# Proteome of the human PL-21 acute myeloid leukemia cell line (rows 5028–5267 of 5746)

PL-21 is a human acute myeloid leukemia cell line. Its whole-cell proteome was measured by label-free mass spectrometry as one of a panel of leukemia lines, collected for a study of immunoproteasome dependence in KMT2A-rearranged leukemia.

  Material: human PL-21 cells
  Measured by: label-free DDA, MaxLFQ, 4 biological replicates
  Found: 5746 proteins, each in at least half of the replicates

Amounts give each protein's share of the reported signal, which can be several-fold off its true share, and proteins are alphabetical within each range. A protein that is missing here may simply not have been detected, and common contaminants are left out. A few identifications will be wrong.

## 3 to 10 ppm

| gene name | protein |
| --- | --- |
| ABCD1 | ATP-binding cassette sub-family D member 1 |
| ACBD5 | Acyl-CoA-binding domain-containing protein 5 |
| ADAM15 | Disintegrin and metalloproteinase domain-containing protein 15 |
| ADAM9 | Disintegrin and metalloproteinase domain-containing protein 9 |
| AFG1L | AFG1-like ATPase |
| AGAP2 | Arf-GAP with GTPase, ANK repeat and PH domain-containing protein 2 |
| AGAP3 | Arf-GAP with GTPase, ANK repeat and PH domain-containing protein 3 |
| AIFM2 | Ferroptosis suppressor protein 1 |
| ALG2 | Alpha-1,3/1,6-mannosyltransferase ALG2 |
| ALKBH4 | Alpha-ketoglutarate-dependent dioxygenase alkB homolog 4 |
| AMPD3 | AMP deaminase 3 |
| ANKRD13D | Ankyrin repeat domain-containing protein 13D |
| ANTXR2 | Anthrax toxin receptor 2 |
| AP5B1 | AP-5 complex subunit beta-1 |
| ARB2A | Cotranscriptional regulator ARB2A |
| ARFRP1 | ADP-ribosylation factor-related protein 1 |
| ARHGAP9 | Rho GTPase-activating protein 9 |
| ARL2 | ADP-ribosylation factor-like protein 2 |
| ARL2BP | ADP-ribosylation factor-like protein 2-binding protein |
| ASXL1 | Polycomb group protein ASXL1 |
| ATAD3B | ATPase family AAA domain-containing protein 3B |
| ATF7IP | Activating transcription factor 7-interacting protein 1 |
| ATG9A | Autophagy-related protein 9A |
| ATN1 | Atrophin-1 |
| ATR | Serine/threonine-protein kinase ATR |
| B3GAT3 | Galactosylgalactosylxylosylprotein 3-beta-glucuronosyltransferase 3 |
| B4GALT1 | Beta-1,4-galactosyltransferase 1 |
| BCL11A | BCL11 transcription factor A |
| BCL7C | B-cell CLL/lymphoma 7 protein family member C |
| BCOR | BCL-6 corepressor |
| BIRC5 | Baculoviral IAP repeat-containing protein 5 |
| BOLA1 | BolA-like protein 1 |
| BRD9 | Bromodomain-containing protein 9 |
| BSDC1 | BSD domain-containing protein 1 |
| C15orf40 | UPF0235 protein C15orf40 |
| C17orf75 | Protein Njmu-R1 |
| CARD19 | Caspase recruitment domain-containing protein 19 |
| CASP10 | Caspase-10 |
| CBFA2T3 | Protein CBFA2T3 |
| CCNY | Cyclin-Y |
| CDC7 | Cell division cycle 7-related protein kinase |
| CDCA7L | Cell division cycle-associated 7-like protein |
| CENPN | Centromere protein N |
| CFD | Complement factor D |
| CHUK | Inhibitor of nuclear factor kappa-B kinase subunit alpha |
| CLASRP | CLK4-associating serine/arginine rich protein |
| CLN5 | Bis(monoacylglycero)phosphate synthase CLN5 |
| CNNM3 | Metal transporter CNNM3 |
| COA1 | Cytochrome c oxidase assembly factor 1 homolog |
| COQ8B | Atypical kinase COQ8B, mitochondrial |
| CPQ | Carboxypeptidase Q |
| CRAT | Carnitine O-acetyltransferase |
| CTNND1 | Catenin delta-1 |
| CUEDC2 | CUE domain-containing protein 2 |
| DAG1 | Dystroglycan 1 |
| DCAF16 | DDB1- and CUL4-associated factor 16 |
| DDX19B | ATP-dependent RNA helicase DDX19B |
| DDX60 | Probable ATP-dependent RNA helicase DDX60 |
| DGLUCY | D-glutamate cyclase, mitochondrial |
| DHX57 | Putative ATP-dependent RNA helicase DHX57 |
| DMXL1 | DmX-like protein 1 |
| DPH6 | Diphthine--ammonia ligase |
| DPYD | Dihydropyrimidine dehydrogenase [NADP(+)] |
| DTL | Denticleless protein homolog |
| ELOVL1 | Very long chain fatty acid elongase 1 |
| ENG | Endoglin |
| ENO3 | Beta-enolase |
| EPG5 | Ectopic P granules protein 5 homolog |
| ESCO2 | N-acetyltransferase ESCO2 |
| ESS2 | Splicing factor ESS-2 homolog |
| FAAH | Fatty-acid amide hydrolase 1 |
| FBRS | Probable fibrosin-1 |
| FBXL12 | F-box/LRR-repeat protein 12 |
| FBXL18 | F-box/LRR-repeat protein 18 |
| FBXO3 | F-box only protein 3 |
| FBXO45 | F-box/SPRY domain-containing protein 1 |
| FBXO9 | F-box only protein 9 |
| FBXW9 | F-box/WD repeat-containing protein 9 |
| FCHO1 | F-BAR domain only protein 1 |
| FIGNL1 | Fidgetin-like protein 1 |
| FOXP4 | Forkhead box protein P4 |
| GAA | Lysosomal alpha-glucosidase |
| GAPT | Protein GAPT |
| GATM | Glycine amidinotransferase, mitochondrial |
| GBP2 | Guanylate-binding protein 2 |
| GDAP2 | Ganglioside-induced differentiation-associated protein 2 |
| GDPGP1 | GDP-D-glucose phosphorylase 1 |
| GFM2 | Ribosome-releasing factor 2, mitochondrial |
| GLTP | Glycolipid transfer protein |
| GPCPD1 | Glycerophosphocholine phosphodiesterase GPCPD1 |
| GPN3 | GPN-loop GTPase 3 |
| HAUS3 | HAUS augmin-like complex subunit 3 |
| HAUS8 | HAUS augmin-like complex subunit 8 |
| HSD17B7 | 3-keto-steroid reductase/17-beta-hydroxysteroid dehydrogenase 7 |
| ICMT | Protein-S-isoprenylcysteine O-methyltransferase |
| IFIH1 | Interferon-induced helicase C domain-containing protein 1 |
| IFT122 | Intraflagellar transport protein 122 homolog |
| ING5 | Inhibitor of growth protein 5 |
| INPP4A | Inositol polyphosphate-4-phosphatase type I A |
| IRF2 | Interferon regulatory factor 2 |
| IVNS1ABP | Influenza virus NS1A-binding protein |
| JADE1 | Protein Jade-1 |
| JARID2 | Protein Jumonji |
| KCTD15 | BTB/POZ domain-containing protein KCTD15 |
| KDM1B | Lysine-specific histone demethylase 2 |
| KDM4A | Lysine-specific demethylase 4A |
| KIDINS220 | Kinase D-interacting substrate of 220 kDa |
| KIF16B | Kinesin-like protein KIF16B |
| KIF18B | Kinesin-like protein KIF18B |
| KLF13 | Krueppel-like factor 13 |
| LENG1 | Leukocyte receptor cluster member 1 |
| LENG8 | Leukocyte receptor cluster member 8 |
| LPCAT4 | Lysophospholipid acyltransferase LPCAT4 |
| LRIF1 | Ligand-dependent nuclear receptor-interacting factor 1 |
| MAD2L1BP | MAD2L1-binding protein |
| MAD2L2 | Mitotic spindle assembly checkpoint protein MAD2B |
| MAN1A1 | Mannosyl-oligosaccharide 1,2-alpha-mannosidase IA |
| MAP3K1 | Mitogen-activated protein kinase kinase kinase 1 |
| MAP4K2 | Mitogen-activated protein kinase kinase kinase kinase 2 |
| MAPK8/MAPK10 | Mitogen-activated protein kinase 8 |
| MCRS1 | Microspherule protein 1 |
| MED11 | Mediator of RNA polymerase II transcription subunit 11 |
| MED6 | Mediator of RNA polymerase II transcription subunit 6 |
| MIB1 | E3 ubiquitin-protein ligase MIB1 |
| MPLKIP | M-phase-specific PLK1-interacting protein |
| MPRIP | Myosin phosphatase Rho-interacting protein |
| MRPL34 | Large ribosomal subunit protein bL34m |
| MSL1 | Male-specific lethal 1 homolog |
| MTG1 | Mitochondrial ribosome-associated GTPase 1 |
| MTO1 | 5-taurinomethyluridine-[tRNA] synthase subunit MTO1, mitochondrial |
| MTRES1 | Mitochondrial transcription rescue factor 1 |
| MYH7B | Myosin-7B |
| MYSM1 | Deubiquitinase MYSM1 |
| NEMP1 | Nuclear envelope integral membrane protein 1 |
| NF1 | Neurofibromin |
| NFATC3 | Nuclear factor of activated T-cells, cytoplasmic 3 |
| NFX1 | Transcriptional repressor NF-X1 |
| NOL4L | Nucleolar protein 4-like |
| NOTCH1 | Neurogenic locus notch homolog protein 1 |
| NUBPL | Iron-sulfur cluster transfer protein NUBPL |
| NUFIP1 | FMR1-interacting protein NUFIP1 |
| NXT2 | NTF2-related export protein 2 |
| ODF2 | Outer dense fiber protein 2 |
| OGFOD3 | 2-oxoglutarate and iron-dependent oxygenase domain-containing protein 3 |
| ORMDL2 | ORM1-like protein 2 |
| OSBPL2 | Oxysterol-binding protein-related protein 2 |
| PACC1 | Proton-activated chloride channel |
| PACSIN3 | Protein kinase C and casein kinase substrate in neurons protein 3 |
| PARL | Presenilin-associated rhomboid-like protein, mitochondrial |
| PARP2 | Poly [ADP-ribose] polymerase 2 |
| PHACTR4 | Phosphatase and actin regulator 4 |
| PHF23 | PHD finger protein 23 |
| PIBF1 | Progesterone-induced-blocking factor 1 |
| PIMREG | Protein PIMREG |
| PIP4P1 | Type 1 phosphatidylinositol 4,5-bisphosphate 4-phosphatase |
| PJA2 | E3 ubiquitin-protein ligase Praja-2 |
| PNPLA6 | Patatin-like phospholipase domain-containing protein 6 |
| PPFIBP1 | Liprin-beta-1 |
| PPP1R3D | Protein phosphatase 1 regulatory subunit 3D |
| PPP2R3C | Serine/threonine-protein phosphatase 2A regulatory subunit B'' subunit gamma |
| PRAG1 | Inactive tyrosine-protein kinase PRAG1 |
| PSMG4 | Proteasome assembly chaperone 4 |
| QNG1 | Queuosine 5'-phosphate N-glycosylase/hydrolase |
| RAB33B | Ras-related protein Rab-33B |
| RABEPK | Rab9 effector protein with kelch motifs |
| RABIF | Guanine nucleotide exchange factor MSS4 |
| RAD54B | DNA repair and recombination protein RAD54B |
| RAI1 | Retinoic acid-induced protein 1 |
| RANBP10 | Ran-binding protein 10 |
| RANGRF | Ran guanine nucleotide release factor |
| RAP1GAP2 | Rap1 GTPase-activating protein 2 |
| RBKS | Ribokinase |
| RBL1 | Retinoblastoma-like protein 1 |
| RBMX2 | RNA-binding motif protein, X-linked 2 |
| RBMXL1 | RNA binding motif protein, X-linked-like-1 |
| RC3H1 | Roquin-1 |
| RIOK2 | Serine/threonine-protein kinase RIO2 |
| RP9 | Retinitis pigmentosa 9 protein |
| RPAIN | RPA-interacting protein |
| RPGRIP1 | X-linked retinitis pigmentosa GTPase regulator-interacting protein 1 |
| RXRA | Retinoic acid receptor RXR-alpha |
| SACS | Sacsin |
| SCNM1 | Sodium channel modifier 1 |
| SENP7 | Sentrin-specific protease 7 |
| SIK3 | Serine/threonine-protein kinase SIK3 |
| SINHCAF | SIN3-HDAC complex-associated factor |
| SLC20A2 | Sodium-dependent phosphate transporter 2 |
| SLC25A30 | Kidney mitochondrial carrier protein 1 |
| SLC26A2 | Sulfate transporter |
| SLC27A4 | Long-chain fatty acid transport protein 4 |
| SLC30A7 | Zinc transporter 7 |
| SLC35A1 | CMP-sialic acid transporter |
| SLC39A8 | Metal cation symporter ZIP8 |
| SLC43A1 | Large neutral amino acids transporter small subunit 3 |
| SMYD2 | N-lysine methyltransferase SMYD2 |
| SORL1 | Sortilin-related receptor |
| SSNA1 | Microtubule nucleation factor SSNA1 |
| STAMBPL1 | AMSH-like protease |
| STIM2 | Stromal interaction molecule 2 |
| TADA1 | Transcriptional adapter 1 |
| TAF7 | Transcription initiation factor TFIID subunit 7 |
| TBC1D22B | TBC1 domain family member 22B |
| TGS1 | Trimethylguanosine synthase |
| THAP11 | THAP domain-containing protein 11 |
| TIMM17A | Mitochondrial import inner membrane translocase subunit Tim17-A |
| TLE4 | Transducin-like enhancer protein 4 |
| TLR2 | Toll-like receptor 2 |
| TLR9 | Toll-like receptor 9 |
| TMEM106B | Transmembrane protein 106B |
| TMEM201 | Transmembrane protein 201 |
| TMEM41A | Transmembrane protein 41A |
| TMEM65 | Transmembrane protein 65 |
| TMEM68 | DGAT1/2-independent enzyme synthesizing storage lipids |
| TNIP1 | TNFAIP3-interacting protein 1 |
| TNRC18 | Trinucleotide repeat-containing gene 18 protein |
| TOR4A | Torsin-4A |
| TPK1 | Thiamine pyrophosphokinase 1 |
| TRAPPC1 | Trafficking protein particle complex subunit 1 |
| TRIM27 | Zinc finger protein RFP |
| TRMU | Mitochondrial tRNA-specific 2-thiouridylase 1 |
| TSC22D1 | TSC22 domain family protein 1 |
| TTC5 | Tetratricopeptide repeat protein 5 |
| TWF1 | Twinfilin-1 |
| TYK2 | Non-receptor tyrosine-protein kinase TYK2 |
| UBAP1 | Ubiquitin-associated protein 1 |
| UCKL1 | Uridine-cytidine kinase-like 1 |
| USP32 | Ubiquitin carboxyl-terminal hydrolase 32 |
| VGLL4 | Transcription cofactor vestigial-like protein 4 |
| VPS26C | Vacuolar protein sorting-associated protein 26C |
| WDFY2 | WD repeat and FYVE domain-containing protein 2 |
| WDR62 | WD repeat-containing protein 62 |
| WDR83 | WD repeat domain-containing protein 83 |
| ZC3H8 | Zinc finger CCCH domain-containing protein 8 |
| ZFX/ZFY | Zinc finger X-chromosomal protein |
| ZFYVE16 | Zinc finger FYVE domain-containing protein 16 |
| ZNF593 | Zinc finger protein 593 |
| ZNF644 | Zinc finger protein 644 |
| ZNF668 | Zinc finger protein 668 |
| ZNF93 | Zinc finger protein 93 |
| ZNHIT3 | Zinc finger HIT domain-containing protein 3 |